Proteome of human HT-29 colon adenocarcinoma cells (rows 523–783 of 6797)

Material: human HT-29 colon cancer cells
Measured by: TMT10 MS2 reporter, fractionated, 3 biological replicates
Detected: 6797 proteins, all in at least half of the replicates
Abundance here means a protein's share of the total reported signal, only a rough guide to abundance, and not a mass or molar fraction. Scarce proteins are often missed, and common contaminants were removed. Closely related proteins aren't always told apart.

523. NIPBL Nipped-B-like protein [0.039%]
524. EXOSC10 Exosome complex component 10 [0.039%]
525. TBCA Tubulin-specific chaperone A [0.039%]
526. PUF60 Poly(U)-binding-splicing factor PUF60 [0.039%]
527. HTATSF1 17S U2 SnRNP complex component HTATSF1 [0.039%]
528. UGGT1 UDP-glucose:glycoprotein glucosyltransferase 1 [0.039%]
529. GSPT1 Eukaryotic peptide chain release factor GTP-binding subunit ERF3A [0.039%]
530. YWHAB 14-3-3 protein beta/alpha [0.039%]
531. CUL1 Cullin-1 [0.039%]
532. DDB1 DNA damage-binding protein 1 [0.039%]
533. TMF1 TATA element modulatory factor [0.039%]
534. CORO1B Coronin-1B [0.039%]
535. CDC5L Cell division cycle 5-like protein [0.039%]
536. IK Protein Red [0.038%]
537. SF3B3 Splicing factor 3B subunit 3 [0.038%]
538. TRAP1 Heat shock protein 75 kDa, mitochondrial [0.038%]
539. NASP Nuclear autoantigenic sperm protein [0.038%]
540. ME1 NADP-dependent malic enzyme [0.038%]
541. NUP98 Nuclear pore complex protein Nup98-Nup96 [0.038%]
542. ZC3H15 Zinc finger CCCH domain-containing protein 15 [0.038%]
543. CNOT1 CCR4-NOT transcription complex subunit 1 [0.038%]
544. ETFB Electron transfer flavoprotein subunit beta [0.038%]
545. SUPT6H Transcription elongation factor SPT6 [0.038%]
546. APEH Acylamino-acid-releasing enzyme [0.038%]
547. HK1 Hexokinase-1 [0.038%]
548. SHMT2 Serine hydroxymethyltransferase, mitochondrial [0.038%]
549. ANKRD17 Ankyrin repeat domain-containing protein 17 [0.038%]
550. MCM7 DNA replication licensing factor MCM7 [0.038%]
551. PPP2R1A Serine/threonine-protein phosphatase 2A 65 kDa regulatory subunit A alpha isoform [0.038%]
552. ASL Argininosuccinate lyase [0.038%]
553. ERC1 ELKS/Rab6-interacting/CAST family member 1 [0.038%]
554. UTRN Utrophin [0.038%]
555. UBAP2L Ubiquitin-associated protein 2-like [0.038%]
556. ANLN Anillin [0.038%]
557. EML4 Echinoderm microtubule-associated protein-like 4 [0.038%]
558. TAX1BP1 Tax1-binding protein 1 [0.038%]
559. EIF4H Eukaryotic translation initiation factor 4H [0.038%]
560. MCM2 DNA replication licensing factor MCM2 [0.038%]
561. CUL3 Cullin-3 [0.038%]
562. GTPBP4 GTP-binding protein 4 [0.038%]
563. AIMP1 Aminoacyl tRNA synthase complex-interacting multifunctional protein 1 [0.038%]
564. ST14 Suppressor of tumorigenicity 14 protein [0.038%]
565. RUVBL1 RuvB-like 1 [0.037%]
566. DDX18 ATP-dependent RNA helicase DDX18 [0.037%]
567. SPINT2 Kunitz-type protease inhibitor 2 [0.037%]
568. PLCB3 1-phosphatidylinositol 4,5-bisphosphate phosphodiesterase beta-3 [0.037%]
569. NOMO3 BOS complex subunit NOMO3 [0.037%]
570. TBCB Tubulin-folding cofactor B [0.037%]
571. CAT Catalase [0.037%]
572. PCNP PEST proteolytic signal-containing nuclear protein [0.037%]
573. PSMA1 Proteasome subunit alpha type-1 [0.037%]
574. XRCC5 X-ray repair cross-complementing protein 5 [0.037%]
575. ACO1 Cytoplasmic aconitate hydratase [0.037%]
576. SERBP1 SERPINE1 mRNA-binding protein 1 [0.037%]
577. RALY RNA-binding protein Raly [0.037%]
578. PC Pyruvate carboxylase, mitochondrial [0.037%]
579. BAIAP2L1 BAR/IMD domain-containing adapter protein 2-like 1 [0.037%]
580. AHCTF1 Protein ELYS [0.037%]
581. OGDH 2-oxoglutarate dehydrogenase complex component E1 [0.037%]
582. PDAP1 28 kDa heat- and acid-stable phosphoprotein [0.037%]
583. MRE11 Double-strand break repair protein MRE11 [0.037%]
584. ATRX Transcriptional regulator ATRX [0.037%]
585. PSPC1 Paraspeckle component 1 [0.037%]
586. HARS1 Histidine--tRNA ligase, cytoplasmic [0.036%]
587. FMR1 Fragile X messenger ribonucleoprotein 1 [0.036%]
588. PSMD2 26S proteasome non-ATPase regulatory subunit 2 [0.036%]
589. PYGL Glycogen phosphorylase, liver form [0.036%]
590. DHX16 Pre-mRNA-splicing factor ATP-dependent RNA helicase DHX16 [0.036%]
591. HMGB1/HMGB1P1 High mobility group protein B1 [0.036%]
592. RNF40 E3 ubiquitin-protein ligase BRE1B [0.036%]
593. UTP14A U3 small nucleolar RNA-associated protein 14 homolog A [0.036%]
594. CARMIL1 F-actin-uncapping protein LRRC16A [0.036%]
595. KIF21A Kinesin-like protein KIF21A [0.036%]
596. PFDN2 Prefoldin subunit 2 [0.036%]
597. ITGAV Integrin alpha-V [0.036%]
598. ALDH18A1 Delta-1-pyrroline-5-carboxylate synthase [0.036%]
599. HECTD1 E3 ubiquitin-protein ligase HECTD1 [0.036%]
600. SNRNP70 U1 small nuclear ribonucleoprotein 70 kDa [0.036%]
601. PGAM1 Phosphoglycerate mutase 1 [0.036%]
602. SNX5 Sorting nexin-5 [0.036%]
603. ANP32A Acidic leucine-rich nuclear phosphoprotein 32 family member A [0.036%]
604. RABGAP1 Rab GTPase-activating protein 1 [0.036%]
605. RNMT mRNA cap guanine-N(7) methyltransferase [0.036%]
606. BCAS1 Breast carcinoma-amplified sequence 1 [0.036%]
607. KIF11 Kinesin-like protein KIF11 [0.036%]
608. SUGT1 Protein SGT1 homolog [0.036%]
609. STAU1 Double-stranded RNA-binding protein Staufen homolog 1 [0.036%]
610. MAD1L1 Mitotic spindle assembly checkpoint protein MAD1 [0.036%]
611. ADK Adenosine kinase [0.036%]
612. TP53BP1 TP53-binding protein 1 [0.036%]
613. TFAM Transcription factor A, mitochondrial [0.035%]
614. LMAN1 Protein ERGIC-53 [0.035%]
615. SMARCC1 SWI/SNF complex subunit SMARCC1 [0.035%]
616. ARHGAP35 Rho GTPase-activating protein 35 [0.035%]
617. DHX29 ATP-dependent RNA helicase DHX29 [0.035%]
618. CSRP1 Cysteine and glycine-rich protein 1 [0.035%]
619. RNH1 Ribonuclease inhibitor [0.035%]
620. HIP1R Huntingtin-interacting protein 1-related protein [0.035%]
621. ITGB1 Integrin beta-1 [0.035%]
622. CTPS1 CTP synthase 1 [0.035%]
623. RPS8 Small ribosomal subunit protein eS8 [0.035%]
624. SCP2 Sterol carrier protein 2 [0.035%]
625. NAPG Gamma-soluble NSF attachment protein [0.035%]
626. RBM25 RNA-binding protein 25 [0.035%]
627. CEP170 Centrosomal protein of 170 kDa [0.035%]
628. GEMIN5 Gem-associated protein 5 [0.035%]
629. SRP68 Signal recognition particle subunit SRP68 [0.035%]
630. STK24 Serine/threonine-protein kinase 24 [0.035%]
631. SCRIB Protein scribble homolog [0.035%]
632. LYZ Lysozyme C [0.035%]
633. DARS1 Aspartate--tRNA ligase, cytoplasmic [0.035%]
634. CARS1 Cysteine--tRNA ligase, cytoplasmic [0.035%]
635. PAK2 Serine/threonine-protein kinase PAK 2 [0.035%]
636. CHCHD3 MICOS complex subunit MIC19 [0.035%]
637. PTBP1 Polypyrimidine tract-binding protein 1 [0.035%]
638. PSAP Prosaposin [0.034%]
639. ACTN1 Alpha-actinin-1 [0.034%]
640. RPL11 Large ribosomal subunit protein uL5 [0.034%]
641. CORO1C Coronin-1C [0.034%]
642. DNAJC3 DnaJ homolog subfamily C member 3 [0.034%]
643. VAPB Vesicle-associated membrane protein-associated protein B/C [0.034%]
644. PARP4 Protein mono-ADP-ribosyltransferase PARP4 [0.034%]
645. LETM1 Mitochondrial proton/calcium exchanger protein [0.034%]
646. LAMA5 Laminin subunit alpha-5 [0.034%]
647. BAIAP2 BAR/IMD domain-containing adapter protein 2 [0.034%]
648. PRKAR2A cAMP-dependent protein kinase type II-alpha regulatory subunit [0.034%]
649. E7EVH7 Kinesin light chain [0.034%]
650. SSRP1 FACT complex subunit SSRP1 [0.034%]
651. PCBP2 Poly(rC)-binding protein 2 [0.034%]
652. MARS1 Methionine--tRNA ligase, cytoplasmic [0.034%]
653. EPS8 Epidermal growth factor receptor kinase substrate 8 [0.034%]
654. EGFR Epidermal growth factor receptor [0.034%]
655. USP8 Ubiquitin carboxyl-terminal hydrolase 8 [0.034%]
656. GFM1 Elongation factor G, mitochondrial [0.034%]
657. GPX2 Glutathione peroxidase 2 [0.034%]
658. TMOD3 Tropomodulin-3 [0.034%]
659. SEPTIN2 Septin-2 [0.034%]
660. PSMC5 26S proteasome regulatory subunit 8 [0.034%]
661. JPT2 Jupiter microtubule associated homolog 2 [0.034%]
662. ECHS1 Enoyl-CoA hydratase, mitochondrial [0.034%]
663. YWHAH 14-3-3 protein eta [0.034%]
664. SEC16A Protein transport protein Sec16A [0.034%]
665. SUCLG2 Succinate--CoA ligase [GDP-forming] subunit beta, mitochondrial [0.034%]
666. TRIP11 Thyroid receptor-interacting protein 11 [0.034%]
667. SARNP SAP domain-containing ribonucleoprotein [0.034%]
668. HK2 Hexokinase-2 [0.034%]
669. SLC25A6 ADP/ATP translocase 3 [0.034%]
670. PRKCSH Glucosidase 2 subunit beta [0.034%]
671. YWHAQ 14-3-3 protein theta [0.034%]
672. IVD Isovaleryl-CoA dehydrogenase, mitochondrial [0.034%]
673. NANS N-acetylneuraminate-9-phosphate synthase [0.034%]
674. EBNA1BP2 Probable rRNA-processing protein EBP2 [0.034%]
675. SART3 Spliceosome associated factor 3, U4/U6 recycling protein [0.034%]
676. SEC23IP SEC23-interacting protein [0.034%]
677. RPA1 Replication protein A 70 kDa DNA-binding subunit [0.034%]
678. AKR1C3 Aldo-keto reductase family 1 member C3 [0.033%]
679. EEF1G Elongation factor 1-gamma [0.033%]
680. ZC3H11A Zinc finger CCCH domain-containing protein 11A [0.033%]
681. WASHC2C WASH complex subunit 2C [0.033%]
682. PLS1 Plastin-1 [0.033%]
683. RSF1 Remodeling and spacing factor 1 [0.033%]
684. BTF3 Transcription factor BTF3 [0.033%]
685. RRM1 Ribonucleoside-diphosphate reductase large subunit [0.033%]
686. GNL3 Guanine nucleotide-binding protein-like 3 [0.033%]
687. PABPC4 Polyadenylate-binding protein 4 [0.033%]
688. FAM120A Constitutive coactivator of PPAR-gamma-like protein 1 [0.033%]
689. FAM111B Serine protease FAM111B [0.033%]
690. CDC42 Cell division control protein 42 homolog [0.033%]
691. IARS2 Isoleucine--tRNA ligase, mitochondrial [0.033%]
692. POR NADPH--cytochrome P450 reductase [0.033%]
693. RRS1 Ribosome biogenesis regulatory protein homolog [0.033%]
694. SCAF1 Splicing factor, arginine/serine-rich 19 [0.033%]
695. OGA Protein O-GlcNAcase [0.033%]
696. KDM3B Lysine-specific demethylase 3B [0.033%]
697. SLMAP Sarcolemmal membrane-associated protein [0.033%]
698. HNRNPF Heterogeneous nuclear ribonucleoprotein F [0.033%]
699. RPS5 Small ribosomal subunit protein uS7 [0.033%]
700. TXNRD2 Thioredoxin reductase 2, mitochondrial [0.033%]
701. WNK1 Serine/threonine-protein kinase WNK1 [0.033%]
702. BIRC6 Dual E2 ubiquitin-conjugating enzyme/E3 ubiquitin-protein ligase BIRC6 [0.033%]
703. EIF2S1 Eukaryotic translation initiation factor 2 subunit 1 [0.033%]
704. SMARCC2 SWI/SNF related BAF chromatin remodeling complex subunit C2 [0.033%]
705. DNM1L Dynamin-1-like protein [0.033%]
706. KLC4 Kinesin light chain 4 [0.033%]
707. SF3A1 Splicing factor 3A subunit 1 [0.033%]
708. RPL30 Large ribosomal subunit protein eL30 [0.033%]
709. VPS35 Vacuolar protein sorting-associated protein 35 [0.033%]
710. SLC25A24 Mitochondrial adenyl nucleotide antiporter SLC25A24 [0.033%]
711. ADSS2 Adenylosuccinate synthetase isozyme 2 [0.033%]
712. FKBP9 Peptidyl-prolyl cis-trans isomerase FKBP9 [0.033%]
713. PUM1 Pumilio homolog 1 [0.033%]
714. RPS6KA3 Ribosomal protein S6 kinase alpha-3 [0.033%]
715. PAPSS2 Bifunctional 3'-phosphoadenosine 5'-phosphosulfate synthase 2 [0.033%]
716. PHB1 Prohibitin 1 [0.032%]
717. HDAC2 Histone deacetylase 2 [0.032%]
718. CUX1 Homeobox protein cut-like 1 [0.032%]
719. RPS12 Small ribosomal subunit protein eS12 [0.032%]
720. HSDL2 Hydroxysteroid dehydrogenase-like protein 2 [0.032%]
721. PDXDC1 Pyridoxal-dependent decarboxylase domain-containing protein 1 [0.032%]
722. POLR2B DNA-directed RNA polymerase II subunit RPB2 [0.032%]
723. COPB1 Coatomer subunit beta [0.032%]
724. ESF1 ESF1 homolog [0.032%]
725. ATP2B1 Plasma membrane calcium-transporting ATPase 1 [0.032%]
726. PIK3C2A Phosphatidylinositol 4-phosphate 3-kinase C2 domain-containing subunit alpha [0.032%]
727. FARSB Phenylalanine--tRNA ligase beta subunit [0.032%]
728. POLD1 DNA polymerase delta catalytic subunit [0.032%]
729. TPT1 Translationally-controlled tumor protein [0.032%]
730. RAB6A Ras-related protein Rab-6A [0.032%]
731. DDX42 ATP-dependent RNA helicase DDX42 [0.032%]
732. HGS Hepatocyte growth factor-regulated tyrosine kinase substrate [0.032%]
733. STAT1 Signal transducer and activator of transcription 1-alpha/beta [0.032%]
734. RANGAP1 Ran GTPase-activating protein 1 [0.032%]
735. LBR Delta(14)-sterol reductase LBR [0.032%]
736. EPHA2 Ephrin type-A receptor 2 [0.032%]
737. ANKHD1 Ankyrin repeat and KH domain-containing protein 1 [0.032%]
738. RPL10A Large ribosomal subunit protein uL1 [0.032%]
739. CYRIB CYFIP-related Rac1 interactor B [0.032%]
740. NKRF NF-kappa-B-repressing factor [0.032%]
741. SOD1 Superoxide dismutase [Cu-Zn] [0.032%]
742. NDUFS1 NADH-ubiquinone oxidoreductase 75 kDa subunit, mitochondrial [0.032%]
743. PSMD1 26S proteasome non-ATPase regulatory subunit 1 [0.032%]
744. GLOD4 Glyoxalase domain-containing protein 4 [0.032%]
745. CLINT1 Clathrin interactor 1 [0.032%]
746. FRG1 Protein FRG1 [0.032%]
747. PMPCB Mitochondrial-processing peptidase subunit beta [0.031%]
748. DIAPH2 Protein diaphanous homolog 2 [0.031%]
749. EHD4 EH domain-containing protein 4 [0.031%]
750. HADHB Trifunctional enzyme subunit beta, mitochondrial [0.031%]
751. C19orf53 Leydig cell tumor 10 kDa protein homolog [0.031%]
752. PES1 Pescadillo homolog [0.031%]
753. EIF3J Eukaryotic translation initiation factor 3 subunit J [0.031%]
754. PMM2 Phosphomannomutase 2 [0.031%]
755. ZMYND8 MYND-type zinc finger-containing chromatin reader ZMYND8 [0.031%]
756. SARS1 Serine--tRNA ligase, cytoplasmic [0.031%]
757. IARS1 Isoleucine--tRNA ligase, cytoplasmic [0.031%]
758. TOR1AIP1 Torsin-1A-interacting protein 1 [0.031%]
759. PSME2 Proteasome activator complex subunit 2 [0.031%]
760. MYL6 Myosin light polypeptide 6 [0.031%]
761. USP9X Ubiquitin carboxyl-terminal hydrolase 9X [0.031%]
762. PSME1 Proteasome activator complex subunit 1 [0.031%]
763. RB1 Retinoblastoma-associated protein [0.031%]
764. AP3B1 AP-3 complex subunit beta-1 [0.031%]
765. RPL7A Large ribosomal subunit protein eL8 [0.031%]
766. CTSD Cathepsin D [0.031%]
767. DDAH1 N(G),N(G)-dimethylarginine dimethylaminohydrolase 1 [0.031%]
768. ARHGEF2 Rho guanine nucleotide exchange factor 2 [0.031%]
769. CBX3 Chromobox protein homolog 3 [0.031%]
770. RTF2 Replication termination factor 2 [0.031%]
771. CELF1 CUGBP Elav-like family member 1 [0.031%]
772. EHD1 EH domain-containing protein 1 [0.031%]
773. NAMPT Nicotinamide phosphoribosyltransferase [0.031%]
774. KHDRBS1 KH domain-containing, RNA-binding, signal transduction-associated protein 1 [0.031%]
775. TXLNA Alpha-taxilin [0.031%]
776. CHMP2A Charged multivesicular body protein 2a [0.031%]
777. SNAP29 Synaptosomal-associated protein 29 [0.031%]
778. EPCAM Epithelial cell adhesion molecule [0.031%]
779. VWA8 von Willebrand factor A domain-containing protein 8 [0.031%]
780. CPNE1 Copine-1 [0.031%]
781. EIF3D Eukaryotic translation initiation factor 3 subunit D [0.031%]
782. KIF20B Kinesin-like protein KIF20B [0.03%]
783. RAN GTP-binding nuclear protein Ran [0.03%]